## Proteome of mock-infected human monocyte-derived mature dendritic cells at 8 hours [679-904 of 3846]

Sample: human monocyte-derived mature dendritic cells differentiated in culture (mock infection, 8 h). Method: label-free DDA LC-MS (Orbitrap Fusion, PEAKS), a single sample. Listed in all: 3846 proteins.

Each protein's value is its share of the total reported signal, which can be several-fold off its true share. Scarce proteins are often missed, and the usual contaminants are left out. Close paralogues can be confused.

gene	amount (%)
ACP1	0.023
SKP1	0.023
AP2M1	0.023
PSMC6	0.023
MATR3	0.023
PSMB9	0.023
CKAP4	0.023
HSPH1	0.023
RPL24	0.023
NCF2	0.023
DSTN	0.023
ATP5MK	0.023
MICAL1	0.022
RAB5A	0.022
APEH	0.022
SLC25A24	0.022
FLII	0.022
RAP1B	0.022
LYPLA2	0.022
STAT6	0.022
EIF1	0.022
NDUFA10	0.022
RPS26	0.022
LPCAT2	0.022
MBOAT7	0.022
TRA2B	0.022
RPS5	0.022
OGDH	0.022
STX7	0.022
SLC16A3	0.022
MTDH	0.021
AGPS	0.021
ALDH9A1	0.021
SARS1	0.021
GLRX	0.021
SLC25A6	0.021
GGCT	0.021
RAB6A	0.021
RPS19	0.021
SLC27A3	0.021
CLTA	0.021
SGPL1	0.021
RPS15A	0.021
ATP1A1	0.021
DNM2	0.021
PACSIN2	0.021
DDI2	0.021
RPL19	0.021
PSMD12	0.021
DDX6	0.021
RPL8	0.021
RPS17	0.021
SUCLG1	0.021
TRAFD1	0.021
TNPO1	0.021
HMOX1	0.021
SCCPDH	0.021
DLST	0.021
ETF1	0.021
TBCB	0.021
SWAP70	0.021
PHB1	0.021
SPCS1	0.02
TRIM28	0.02
ABI1	0.02
SEC31A	0.02
PRKAR1A	0.02
SNX6	0.02
PIK3R4	0.02
ADK	0.02
SEC13	0.02
CLINT1	0.02
MTHFD2	0.02
IMPDH2	0.02
AP2A1	0.02
LAMTOR3	0.02
PLP2	0.02
FUBP1	0.02
RPS27	0.02
PSMB10	0.02
RPL18A	0.02
DIAPH1	0.02
UQCRB	0.02
VARS	0.02
DYNLL1	0.02
RAB21	0.02
U2AF2	0.02
MGST1	0.02
EML4	0.02
UBE2N	0.02
ARHGEF2	0.02
DYNLRB1	0.02
PDHA1	0.02
DOCK10	0.02
CTNNA1	0.019
TARDBP	0.019
UGGT1	0.019
HSD17B12	0.019
FKBP3	0.019
TOM1	0.019
FABP3	0.019
UBE2I	0.019
BZW1	0.019
ESYT1	0.019
DEK	0.019
POR	0.019
PSMC5	0.019
PLBD1	0.019
RPLP0	0.019
SF3B1	0.019
PTPRE	0.019
SEC23A	0.019
HNRNPH2	0.019
TMED9	0.019
ACTN1	0.019
ATG3	0.019
TXN2	0.019
SUGT1	0.019
CSK	0.019
EVI2B	0.019
TBC1D13	0.019
RPS21	0.019
AP2B1	0.019
GFM1	0.019
RAB5B	0.019
CPPED1	0.019
SOAT1	0.019
CYB5B	0.018
EIF3A	0.018
YARS1	0.018
TSN	0.018
TXNL1	0.018
PITPNA	0.018
CAND1	0.018
RPL36	0.018
MALT1	0.018
SNRPF	0.018
NUDC	0.018
CPVL	0.018
ATIC	0.018
RPL21	0.018
CRABP2	0.018
HNRNPH3	0.018
EIF3E	0.018
IST1	0.018
RPS29	0.018
SH3BP1	0.018
AIP	0.018
TBXAS1	0.018
CYCS	0.018
SRP14	0.018
ACAT1	0.018
GARS1	0.018
SPG21	0.018
RBM8A	0.018
TIGAR	0.018
PSMC2	0.018
USP5	0.018
NOP56	0.018
EIF3D	0.018
SPN	0.018
ATP1B3	0.018
RPL35	0.018
RPL35A	0.018
PSMC4	0.018
CPNE1	0.017
HARS1	0.017
TUBB2A	0.017
LAMTOR5	0.017
SERPINB8	0.017
SNRPD1	0.017
RRBP1	0.017
TAP1	0.017
GALE	0.017
ACAA1	0.017
ACSL3	0.017
CSNK2B	0.017
EPB41L2	0.017
BUB3	0.017
CASP3	0.017
NSFL1C	0.017
SNRPC	0.017
PICALM	0.017
PIP4K2A	0.017
EIF4A2	0.017
NME1	0.017
ALG2	0.017
MTAP	0.017
PPM1A	0.017
RAP2B	0.017
CZIB	0.017
GABARAPL2	0.017
SLC3A2	0.017
EIF3J	0.017
GMFG	0.017
LONP1	0.017
NUDT5	0.017
TMED7	0.017
GYG1	0.017
ITGB1	0.017
MVD	0.016
SASH3	0.016
ATP5J2-PTCD1	0.016
THEMIS2	0.016
EIF3F	0.016
OXSR1	0.016
APOBR	0.016
NIT2	0.016
PPP2CA	0.016
ATP6V1H	0.016
SPCS2	0.016
HNRNPUL1	0.016
SYNE1	0.016
ARRB2	0.016
ITGB2	0.016
RCC2	0.016
EFTUD2	0.016
MESD	0.016
TMED2	0.016
PDCL3	0.016
EHD1	0.016
PRPF19	0.016
CPT1A	0.016
PSMC1	0.016
TXNDC5	0.016
H3BN98	0.016